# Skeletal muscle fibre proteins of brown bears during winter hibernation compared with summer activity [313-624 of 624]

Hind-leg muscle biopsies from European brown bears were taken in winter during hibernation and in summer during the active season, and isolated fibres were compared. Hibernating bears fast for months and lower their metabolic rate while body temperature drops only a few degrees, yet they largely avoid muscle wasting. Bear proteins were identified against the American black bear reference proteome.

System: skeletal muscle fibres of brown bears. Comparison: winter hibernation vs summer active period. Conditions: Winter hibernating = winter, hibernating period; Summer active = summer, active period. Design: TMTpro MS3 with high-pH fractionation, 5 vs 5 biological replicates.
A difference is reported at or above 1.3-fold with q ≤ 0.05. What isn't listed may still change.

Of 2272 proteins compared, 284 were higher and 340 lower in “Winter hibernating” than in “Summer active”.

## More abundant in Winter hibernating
Ragulator complex protein LAMTOR5 (LAMTOR5)  1.5×, 4/5 agree
Cathepsin D (CTSD)  1.5×, 5/5 agree
S-(hydroxymethyl)glutathione dehydrogenase (ADH5)  1.5×, 5/5 agree
Sad1 and UNC84 domain containing 1 (SUN1)  1.5×, 5/5 agree
Prosaposin (PSAP)  1.5×, 5/5 agree
V-type proton ATPase subunit F (ATP6V1F)  1.5×, 5/5 agree
PALM2 and AKAP2 fusion (PALM2AKAP2)  1.5×, 4/5 agree
Isoform of A0A452QFN0, Profilin (PFN1)  1.5×, 5/5 agree
UV excision repair protein RAD23 (RAD23A)  1.5×, 5/5 agree
RNA-binding protein 8A (RBM8A)  1.5×, 4/5 agree
RB6I2 protein (A0A452R846)  1.5×, 5/5 agree
Na(+)/H(+) exchange regulatory cofactor NHE-RF (SLC9A3R2)  1.5×, 5/5 agree
Protein-arginine deiminase (PADI2)  1.5×, 5/5 agree
Proteasome subunit beta (PSMB7)  1.5×, 5/5 agree
Isoform of A0A452RXS4, Spectrin alpha, non-erythrocytic 1 (SPTAN1)  1.5×, 5/5 agree
LDL receptor related protein associated protein 1 (LRPAP1)  1.5×, 5/5 agree
Prefoldin subunit 4 (PFDN4)  1.5×, 4/5 agree
PH domain-containing protein (A0A452QSC8)  1.5×, 5/5 agree
Eukaryotic translation initiation factor 3 subunit B (EIF3B)  1.5×, 5/5 agree
Spectrin beta, non-erythrocytic 1 (SPTBN1)  1.5×, 5/5 agree
Sodium/potassium-transporting ATPase subunit beta (ATP1B4)  1.5×, 5/5 agree
Thioredoxin related transmembrane protein 4 (TMX4)  1.5×, 5/5 agree
Histone H2B (H2BC18)  1.5×, 5/5 agree
Nucleobindin-1 (NUCB1)  1.5×, 4/5 agree
Isoform of A0A452QUK1, Peptidase D (PEPD)  1.5×, 5/5 agree
GRIP1 associated protein 1 (GRIPAP1)  1.5×, 4/5 agree
Myosin ID (MYO1D)  1.5×, 5/5 agree
26S proteasome regulatory subunit 7 (PSMC2)  1.5×, 5/5 agree
Scaffold attachment factor B2 (SAFB2)  1.5×, 5/5 agree
Asparagine--tRNA ligase (NARS1)  1.5×, 5/5 agree
26S proteasome non-ATPase regulatory subunit 6 (PSMD6)  1.5×, 5/5 agree
Gonadotropin-releasing hormone receptor (UBA6)  1.5×, 5/5 agree
GOLD domain-containing protein (A0A452QGD9)  1.5×, 5/5 agree
Charged multivesicular body protein 4B (CHMP4B)  1.5×, 4/5 agree
Tubulin-specific chaperone A (TBCA)  1.5×, 5/5 agree
Structural maintenance of chromosomes protein (SMC3)  1.5×, 5/5 agree
H1.0 linker histone (H1-0)  1.5×, 4/5 agree
Transcription factor BTF3 (BTF3L4)  1.5×, 5/5 agree
Calcium binding and coiled-coil domain 1 (CALCOCO1)  1.5×, 5/5 agree
Tubulin alpha chain (TUBA8)  1.5×, 5/5 agree
Talin 1 (TLN1)  1.5×, 5/5 agree
Endothelial cell adhesion molecule (ESAM)  1.5×, 5/5 agree
Prefoldin subunit 6 (PFDN6)  1.5×, 4/5 agree
Aminopeptidase (NPEPPS)  1.5×, 5/5 agree
Transketolase (TKT)  1.5×, 5/5 agree
Protein AMBP (AMBP)  1.5×, 5/5 agree
Isoform of A0A452SJP5, Kinectin 1 (KTN1)  1.4×, 4/5 agree
Non-specific serine/threonine protein kinase (A0A452REG3)  1.4×, 5/5 agree
Eukaryotic translation initiation factor 5A (EIF5A)  1.4×, 5/5 agree
Thrombomodulin (THBD)  1.4×, 5/5 agree
Phosphoglycerate mutase (PGAM4)  1.4×, 5/5 agree
Interferon gamma receptor 1 (IFNGR1)  1.4×, 5/5 agree
Rab GTPase-binding effector protein 1 (RABEP1)  1.4×, 4/5 agree
Proteasome subunit beta (PSMB2)  1.4×, 5/5 agree
MYB binding protein 1a (MYBBP1A)  1.4×, 5/5 agree
IQ motif containing GTPase activating protein 1 (IQGAP1)  1.4×, 5/5 agree
Vesicle amine transport 1 (VAT1)  1.4×, 5/5 agree
Proteasome subunit beta (PSMB5)  1.4×, 5/5 agree
Thioredoxin domain-containing protein (TXN)  1.4×, 5/5 agree
Transmembrane p24 trafficking protein 7 (TMED7)  1.4×, 5/5 agree
Fem-1 homolog A (FEM1A)  1.4×, 5/5 agree
Kinesin light chain (KLC4)  1.4×, 5/5 agree
Membrane-associated progesterone receptor component 2 (A0A452QWP8)  1.4×, 5/5 agree
DnaJ heat shock protein family (Hsp40) member B2 (DNAJB2)  1.4×, 4/5 agree
Charged multivesicular body protein 5 (CHMP5)  1.4×, 4/5 agree
Catenin beta 1 (CTNNB1)  1.4×, 5/5 agree
Gelsolin (GSN)  1.4×, 5/5 agree
Calreticulin (CALR)  1.4×, 5/5 agree
MitMem_reg domain-containing protein (A0A452S1X8)  1.4×, 5/5 agree
GOLD domain-containing protein (TMED2)  1.4×, 5/5 agree
Proteasome 26S subunit, non-ATPase 11 (PSMD11)  1.4×, 5/5 agree
Mannose-6-phosphate receptor, cation dependent (M6PR)  1.4×, 5/5 agree
Drebrin like (DBNL)  1.4×, 5/5 agree
CD81 molecule (CD81)  1.4×, 5/5 agree
Nuclear factor 1 (NFIC)  1.4×, 5/5 agree
Proteasome subunit alpha type (PSMA4)  1.4×, 5/5 agree
Glutathione S-transferase (A0A452QM52)  1.4×, 5/5 agree
Nucleoside diphosphate kinase (NME2)  1.4×, 5/5 agree
Complement factor I (CFI)  1.4×, 5/5 agree
SON DNA binding protein (SON)  1.4×, 4/5 agree
RNA helicase (EIF4A1)  1.4×, 5/5 agree
Guanine deaminase (A0A452RZN4)  1.4×, 5/5 agree
Basic leucine zipper and W2 domains 2 (BZW2)  1.4×, 5/5 agree
Transmembrane p24 trafficking protein 1 (TMED1)  1.4×, 5/5 agree
Isoform of A0A452RUW8, Transforming acidic coiled-coil containing protein 2 (A0A452RUY7)  1.4×, 5/5 agree
Nucleosome assembly protein 1 like 1 (NAP1L1)  1.4×, 5/5 agree
Ras-related protein Rab-11B (A0A452QQI3)  1.4×, 5/5 agree
Eukaryotic translation initiation factor 3 subunit D (EIF3D)  1.4×, 5/5 agree
Laminin subunit gamma 1 (LAMC1)  1.4×, 5/5 agree
Eukaryotic translation initiation factor 3 subunit L (EIF3L)  1.4×, 5/5 agree
Tripartite motif containing 28 (TRIM28)  1.4×, 5/5 agree
RNA helicase (DDX39A)  1.4×, 5/5 agree
cAMP-dependent protein kinase (PRKACB)  1.4×, 5/5 agree
Eukaryotic translation initiation factor 3 subunit A (EIF3A)  1.4×, 5/5 agree
Ubiquitin specific peptidase 14 (USP14)  1.4×, 5/5 agree
Integrin subunit alpha 1 (ITGA1)  1.4×, 5/5 agree
Protein kinase domain-containing protein (A0A452Q7L4)  1.4×, 5/5 agree
Histone H2B (H2BC21)  1.4×, 5/5 agree
Apoptotic chromatin condensation inducer 1 (ACIN1)  1.4×, 4/5 agree
Calmodulin 2 (CALM2)  1.4×, 5/5 agree
Eukaryotic translation initiation factor 3 subunit H (EIF3H)  1.4×, 5/5 agree
Peptidase_M1_N domain-containing protein (A0A452QBR4)  1.4×, 5/5 agree
Canopy FGF signaling regulator 4 (CNPY4)  1.4×, 5/5 agree
Plastin 3 (PLS3)  1.4×, 5/5 agree
NPL4 homolog, ubiquitin recognition factor (NPLOC4)  1.4×, 5/5 agree
Small monomeric GTPase (RALB)  1.4×, 5/5 agree
TIP120 domain-containing protein (CAND1)  1.4×, 5/5 agree
Growth factor receptor bound protein 2 (GRB2)  1.4×, 5/5 agree
HMA domain-containing protein (A0A452QEE2)  1.4×, 5/5 agree
Oxysterol-binding protein (LOC123790678)  1.4×, 5/5 agree
Tubulin beta chain (TUBB4B)  1.3×, 5/5 agree
Gephyrin (GPHN)  1.3×, 5/5 agree
Four and a half LIM domains 1 (FHL1)  1.3×, 5/5 agree
Mitogen-activated protein kinase (MAPK3)  1.3×, 5/5 agree
Moesin (MSN)  1.3×, 5/5 agree
26S proteasome regulatory subunit 6B (PSMC4)  1.3×, 5/5 agree
Synapse associated protein 1 (SYAP1)  1.3×, 5/5 agree
LEM domain containing 3 (LEMD3)  1.3×, 5/5 agree
Karyopherin subunit beta 1 (KPNB1)  1.3×, 5/5 agree
Methionine aminopeptidase (METAP1)  1.3×, 5/5 agree
Isoform of A0A452QRK8, GTP-binding nuclear protein Ran (RAN)  1.3×, 5/5 agree
Eukaryotic translation initiation factor 4 gamma 1 (EIF4G1)  1.3×, 5/5 agree
Ras homolog family member A (A0A452R2G6)  1.3×, 5/5 agree
TIP41-like protein (TIPRL)  1.3×, 5/5 agree
Alpha-crystallin B chain (CRYAB)  1.3×, 5/5 agree
Septin (SEPTIN7)  1.3×, 5/5 agree
Copine 3 (CPNE3)  1.3×, 5/5 agree
Calpain-2 catalytic subunit (A0A452Q8K0)  1.3×, 5/5 agree

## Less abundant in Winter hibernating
Peroxiredoxin 3 (PRDX3)  1.6×, 5/5 agree
Growth arrest and DNA damage-inducible proteins-interacting protein 1 (GADD45GIP1)  1.6×, 5/5 agree
ATP binding cassette subfamily B member 7 (ABCB7)  1.6×, 5/5 agree
Malonyl-CoA decarboxylase (MLYCD)  1.6×, 5/5 agree
Peptidase_M13 domain-containing protein (A0A452SAE2)  1.6×, 5/5 agree
Hydroxyacyl-CoA dehydrogenase trifunctional multienzyme complex subunit beta (HADHB)  1.6×, 5/5 agree
NADH dehydrogenase [ubiquinone] iron-sulfur protein 3, mitochondrial (NDUFS3)  1.6×, 5/5 agree
Hydroxysteroid 17-beta dehydrogenase 10 (HSD17B10)  1.6×, 5/5 agree
Isoform of A0A452RCF4, Transforming growth factor beta regulator 4 (TBRG4)  1.6×, 5/5 agree
Mitochondrial ribosomal protein L57 (MRPL57)  1.6×, 5/5 agree
Glutaryl-CoA dehydrogenase (GCDH)  1.6×, 5/5 agree
Carnitine O-acetyltransferase (CRAT)  1.6×, 5/5 agree
Ubiquinone biosynthesis O-methyltransferase, mitochondrial (COQ3)  1.6×, 5/5 agree
6-phosphofructo-2-kinase/fructose-2,6-biphosphatase 1 (PFKFB1)  1.6×, 5/5 agree
Dehydrogenase/reductase SDR family member 4 (LOC123795764)  1.6×, 5/5 agree
Isocitrate dehydrogenase (IDH2)  1.6×, 5/5 agree
Mitochondrial import inner membrane translocase subunit Tim21 (TIMM21)  1.6×, 5/5 agree
Regulator of microtubule dynamics 1 (RMDN1)  1.6×, 5/5 agree
Mitochondrial ribosomal protein L37 (MRPL37)  1.6×, 5/5 agree
Protein unc-45 homolog B (UNC45B)  1.6×, 5/5 agree
Caseinolytic mitochondrial matrix peptidase chaperone subunit B (CLPB)  1.6×, 5/5 agree
Electron transfer flavoprotein subunit alpha (ETFA)  1.6×, 5/5 agree
F-box protein 40 (FBXO40)  1.6×, 5/5 agree
ATP-binding cassette sub-family B member 10, mitochondrial (A0A452R7Y7)  1.6×, 5/5 agree
Mitochondrial ribosomal protein L43 (MRPL43)  1.6×, 5/5 agree
Lysine--tRNA ligase (KARS1)  1.6×, 5/5 agree
Acyl-CoA dehydrogenase family member 8 (ACAD8)  1.6×, 5/5 agree
Cell death regulator Aven (A0A452QAK3)  1.6×, 5/5 agree
ER membrane protein complex subunit 2 (EMC2)  1.6×, 4/5 agree
Isovaleryl-CoA dehydrogenase, mitochondrial (IVD)  1.6×, 5/5 agree
Glypican-1 (GPC1)  1.6×, 5/5 agree
Vascular endothelial growth factor A (VEGFA)  1.6×, 5/5 agree
Solute carrier family 25 member 46 (SLC25A46)  1.6×, 4/5 agree
2,4-dienoyl-CoA reductase 1 (DECR1)  1.6×, 5/5 agree
Heterogeneous nuclear ribonucleoprotein H3 (HNRNPH3)  1.6×, 5/5 agree
Isoform of A0A452S221, Tripeptidyl-peptidase 2 (TPP2)  1.6×, 5/5 agree
Succinate-semialdehyde dehydrogenase (ALDH5A1)  1.6×, 5/5 agree
AAA domain-containing protein (A0A452SDP7)  1.6×, 5/5 agree
Cell division cycle 37 like 1 (CDC37L1)  1.6×, 5/5 agree
Enoyl-CoA hydratase (HADHA)  1.6×, 4/5 agree
NADH dehydrogenase [ubiquinone] 1 alpha subcomplex assembly factor 4 (NDUFAF4)  1.6×, 5/5 agree
Aconitate hydratase, mitochondrial (ACO2)  1.6×, 5/5 agree
ATP synthase subunit beta (ATP5F1B)  1.6×, 5/5 agree
Alanine transaminase (GPT)  1.6×, 5/5 agree
Mitochondrial amidoxime reducing component 2 (MTARC2)  1.6×, 5/5 agree
DnaJ heat shock protein family (Hsp40) member B4 (DNAJB4)  1.6×, 5/5 agree
Myosin binding protein C2 (MYBPC2)  1.6×, 4/5 agree
Histidine triad nucleotide binding protein 3 (HINT3)  1.5×, 5/5 agree
Mitochondrial trans-2-enoyl-CoA reductase (MECR)  1.5×, 5/5 agree
Protein MTO1 homolog, mitochondrial (MTO1)  1.5×, 5/5 agree
MIA SH3 domain ER export factor 3 (MIA3)  1.5×, 5/5 agree
Iron-sulfur cluster assembly factor IBA57 (IBA57)  1.5×, 5/5 agree
IRG-type G domain-containing protein (A0A452REQ8)  1.5×, 5/5 agree
Electron transfer flavoprotein subunit beta (ETFB)  1.5×, 5/5 agree
NADH dehydrogenase [ubiquinone] 1 alpha subcomplex subunit 12 (A0A452SL18)  1.5×, 5/5 agree
Mitochondrial transcription rescue factor 1 (MTRES1)  1.5×, 5/5 agree
Sirtuin 2 (SIRT2)  1.5×, 5/5 agree
Calcium/calmodulin-dependent protein kinase (CAMK2B)  1.5×, 5/5 agree
Fumarate hydratase, mitochondrial (FH)  1.5×, 5/5 agree
Coiled-coil domain containing 47 (CCDC47)  1.5×, 5/5 agree
LYR motif containing 4 (LYRM4)  1.5×, 5/5 agree
Ras-related protein Rab-3 (RAB3D)  1.5×, 5/5 agree
NADH dehydrogenase [ubiquinone] 1 alpha subcomplex subunit 10, mitochondrial (NDUFA10)  1.5×, 5/5 agree
Propionyl-CoA carboxylase alpha chain, mitochondrial (PCCA)  1.5×, 4/5 agree
Fumarylacetoacetate hydrolase domain containing 2A (FAHD2A)  1.5×, 5/5 agree
RuvB-like helicase (RUVBL2)  1.5×, 5/5 agree
4'-phosphopantetheine phosphatase (PANK4)  1.5×, 5/5 agree
DNA topoisomerase I (TOP1)  1.5×, 5/5 agree
Malic_M domain-containing protein (A0A452R0B0)  1.5×, 5/5 agree
RuvB-like helicase (RUVBL1)  1.5×, 5/5 agree
Glutamate dehydrogenase (A0A452RAA8)  1.5×, 5/5 agree
39S ribosomal protein L17, mitochondrial (MRPL17)  1.5×, 5/5 agree
PGAM family member 5, mitochondrial serine/threonine protein phosphatase (PGAM5)  1.5×, 5/5 agree
Enoyl-CoA hydratase, short chain 1 (ECHS1)  1.5×, 5/5 agree
Heat shock protein 60 (A0A452QXJ1)  1.5×, 5/5 agree
Cytochrome c oxidase subunit 7A2 like (COX7A2L)  1.5×, 5/5 agree
Holocytochrome c-type synthase (HCCS)  1.5×, 5/5 agree
SEC23 interacting protein (SEC23IP)  1.5×, 5/5 agree
Synaptojanin 2 binding protein (SYNJ2BP)  1.5×, 5/5 agree
NADH:ubiquinone oxidoreductase complex assembly factor 8 (NDUFAF8)  1.5×, 5/5 agree
E3 ubiquitin-protein ligase (HECTD1)  1.5×, 5/5 agree
ER membrane protein complex subunit 8 (EMC8)  1.5×, 4/5 agree
Protein-serine/threonine phosphatase (PPM1A)  1.5×, 5/5 agree
2-hydroxyacyl-CoA lyase 1 (HACL1)  1.5×, 5/5 agree
Neurolysin (NLN)  1.5×, 5/5 agree
Acetyl-CoA acyltransferase 2 (ACAA2)  1.5×, 5/5 agree
Pyruvate dehydrogenase E1 component subunit beta (PDHB)  1.5×, 5/5 agree
2-oxoisovalerate dehydrogenase subunit alpha (BCKDHA)  1.5×, 5/5 agree
Isoform of A0A452QYN2, Hydroxymethylglutaryl-CoA lyase, mitochondrial (HMGCL)  1.5×, 5/5 agree
Abhydrolase domain containing 11 (ABHD11)  1.5×, 5/5 agree
Mitochondrial ribosomal protein S23 (MRPS23)  1.5×, 5/5 agree
Malonyl-CoA-acyl carrier protein transacylase (MCAT)  1.5×, 5/5 agree
Protein kinase AMP-activated non-catalytic subunit beta 2 (PRKAB2)  1.5×, 5/5 agree
Isoform of A0A452ST74, Dynamin-like 120 kDa protein, mitochondrial (OPA1)  1.5×, 5/5 agree
Isoform of A0A452RV04, Isocitrate dehydrogenase (IDH3A)  1.5×, 5/5 agree
3-hydroxyisobutyrate dehydrogenase (HIBADH)  1.5×, 5/5 agree
Mitochondrial-processing peptidase subunit beta (PMPCB)  1.5×, 5/5 agree
Peptide deformylase (PDF)  1.5×, 4/5 agree
Succinate--CoA ligase (SUCLG1)  1.5×, 5/5 agree
Coenzyme Q10A (COQ10A)  1.5×, 5/5 agree
Heme oxygenase (biliverdin-producing) (HMOX2)  1.5×, 5/5 agree
Mitochondrial ribosomal protein S6 (MRPS6)  1.5×, 5/5 agree
2-methoxy-6-polyprenyl-1,4-benzoquinol methylase, mitochondrial (COQ5)  1.5×, 5/5 agree
NADH dehydrogenase [ubiquinone] 1 beta subcomplex subunit 11, mitochondrial (NDUFB11)  1.5×, 5/5 agree
Sterol carrier protein 2 (SCP2)  1.5×, 5/5 agree
Cysteine desulfurase, mitochondrial (NFS1)  1.5×, 5/5 agree
Inorganic diphosphatase (PPA2)  1.5×, 5/5 agree
NDUFA4 mitochondrial complex associated (A0A452Q9X7)  1.4×, 4/5 agree
Enoyl-CoA hydratase domain containing 2 (ECHDC2)  1.4×, 5/5 agree
Isoform of A0A452S523, SPG7 matrix AAA peptidase subunit, paraplegin (SPG7)  1.4×, 5/5 agree
Casein kinase 1 alpha 1 (CSNK1A1)  1.4×, 4/5 agree
NADH-ubiquinone oxidoreductase 75 kDa subunit, mitochondrial (A0A452R1G1)  1.4×, 5/5 agree
NADH dehydrogenase [ubiquinone] flavoprotein 2, mitochondrial (NDUFV2)  1.4×, 5/5 agree
TGS domain-containing protein (A0A452SL15)  1.4×, 5/5 agree
OXA1L mitochondrial inner membrane protein (OXA1L)  1.4×, 5/5 agree
Single-stranded DNA-binding protein, mitochondrial (SSBP1)  1.4×, 5/5 agree
Dipeptidyl peptidase 7 (DPP7)  1.4×, 5/5 agree
MICOS complex subunit MIC13 (A0A452SHU1)  1.4×, 4/5 agree
RAB7A, member RAS oncogene family (RAB7A)  1.4×, 5/5 agree
Mitochondrial ribosomal protein L19 (MRPL19)  1.4×, 5/5 agree
MICOS complex subunit (APOO)  1.4×, 5/5 agree
Coenzyme Q10B (COQ10B)  1.4×, 4/5 agree
Elongation factor Ts, mitochondrial (TSFM)  1.4×, 5/5 agree
ATP binding cassette subfamily B member 8 (ABCB8)  1.4×, 4/5 agree
Acetyltransferase component of pyruvate dehydrogenase complex (DLAT)  1.4×, 5/5 agree
Coiled-coil domain containing 51 (CCDC51)  1.4×, 5/5 agree
Ciliary neurotrophic factor receptor (CNTFR)  1.4×, 5/5 agree
NADH dehydrogenase [ubiquinone] 1 beta subcomplex subunit 10 (NDUFB10)  1.4×, 5/5 agree
Coiled-coil-helix-coiled-coil-helix domain containing 2 (CHCHD2)  1.4×, 5/5 agree
Isoform of A0A452QY78, Mitochondrial proton/calcium exchanger protein (A0A452QXY5)  1.4×, 5/5 agree
ETHE1 persulfide dioxygenase (ETHE1)  1.4×, 5/5 agree
Oxoglutarate dehydrogenase (succinyl-transferring) (OGDH)  1.4×, 5/5 agree
Hexokinase (HK2)  1.4×, 5/5 agree
DDB1 and CUL4 associated factor 6 (DCAF6)  1.4×, 5/5 agree
Chloride intracellular channel 5 (CLIC5)  1.4×, 5/5 agree
Endoglin (ENG)  1.4×, 5/5 agree
NIMA related kinase 7 (NEK7)  1.4×, 5/5 agree
NADPH--cytochrome P450 reductase (POR)  1.4×, 5/5 agree
Cytochrome c oxidase subunit (LOC123793890)  1.4×, 5/5 agree
Mitochondrial ribosomal protein S7 (MRPS7)  1.4×, 5/5 agree
Myotilin (MYOT)  1.4×, 5/5 agree
RNA transcription, translation and transport factor protein (RTRAF)  1.4×, 5/5 agree
NADH dehydrogenase [ubiquinone] 1 alpha subcomplex subunit 2 (NDUFA2)  1.4×, 5/5 agree
AFG3 like matrix AAA peptidase subunit 2 (AFG3L2)  1.4×, 5/5 agree
General vesicular transport factor p115 (USO1)  1.4×, 5/5 agree
Secretion associated Ras related GTPase 1A (SAR1A)  1.4×, 5/5 agree
NAD(+) kinase (A0A452S1S2)  1.4×, 5/5 agree
Mitochondrial ribosomal protein S34 (MRPS34)  1.4×, 5/5 agree
Guided entry of tail-anchored proteins factor 3, ATPase (ASNA1)  1.4×, 5/5 agree
Eukaryotic translation elongation factor 2 (EEF2)  1.4×, 5/5 agree
WD repeat domain 37 (WDR37)  1.4×, 5/5 agree
Casein kinase II subunit beta (A0A452QH43)  1.4×, 5/5 agree
Alpha-1-syntrophin (SNTA1)  1.4×, 5/5 agree
NADH dehydrogenase [ubiquinone] 1 alpha subcomplex subunit 5 (NDUFA5)  1.4×, 5/5 agree
Mitochondrial ribosomal protein L54 (MRPL54)  1.4×, 5/5 agree
NADH dehydrogenase [ubiquinone] 1 alpha subcomplex assembly factor 3 (NDUFAF3)  1.4×, 5/5 agree
Mitofusin 2 (MFN2)  1.4×, 5/5 agree
Branched-chain-amino-acid aminotransferase (BCAT2)  1.4×, 5/5 agree
4-hydroxy-2-oxoglutarate aldolase, mitochondrial (HOGA1)  1.4×, 5/5 agree
Junctophilin-2 (A0A452RR16)  1.4×, 5/5 agree
Pyruvate dehydrogenase E1 component subunit alpha (PDHA1)  1.4×, 5/5 agree
39S ribosomal protein L46, mitochondrial (MRPL46)  1.4×, 5/5 agree
Lon protease homolog, mitochondrial (LONP1)  1.4×, 5/5 agree
Sorting nexin-2 (SNX2)  1.4×, 5/5 agree
3-oxoacyl-[acyl-carrier-protein] synthase, mitochondrial (OXSM)  1.3×, 5/5 agree
eIF-2B GDP-GTP exchange factor subunit epsilon (EIF2B5)  1.3×, 5/5 agree
Atypical kinase COQ8A, mitochondrial (COQ8A)  1.3×, 5/5 agree
Cytochrome c oxidase subunit 5B, mitochondrial (LOC123776038)  1.3×, 5/5 agree
tRNA methyltransferase 10 homolog C (TRMT10C)  1.3×, 5/5 agree
Isocitrate dehydrogenase (IDH3G)  1.3×, 5/5 agree
Isocitrate dehydrogenase (IDH3B)  1.3×, 5/5 agree
DnaJ heat shock protein family (Hsp40) member A4 (DNAJA4)  1.3×, 4/5 agree
GMP synthase (glutamine-hydrolyzing) (GMPS)  1.3×, 5/5 agree
Isoform of A0A452S3C6, Metaxin (MTX1)  1.3×, 5/5 agree
Creatine kinase (CKMT2)  1.3×, 5/5 agree
MICOS complex subunit MIC60 (IMMT)  1.3×, 5/5 agree
Trafficking protein particle complex 8 (TRAPPC8)  1.3×, 5/5 agree
Cytosol aminopeptidase (LAP3)  1.3×, 5/5 agree
Poly(rC) binding protein 2 (PCBP2)  1.3×, 5/5 agree
Mitochondrial import receptor subunit TOM22 homolog (TOMM22)  1.3×, 5/5 agree
TSC22 domain family protein 3 (A0A452QXD9)  1.3×, 5/5 agree
zf-Tim10_DDP domain-containing protein (A0A452RW04)  1.3×, 5/5 agree
Dynein light intermediate chain (DYNC1LI1)  1.3×, 5/5 agree
Peroxiredoxin-5 (PRDX5)  1.3×, 5/5 agree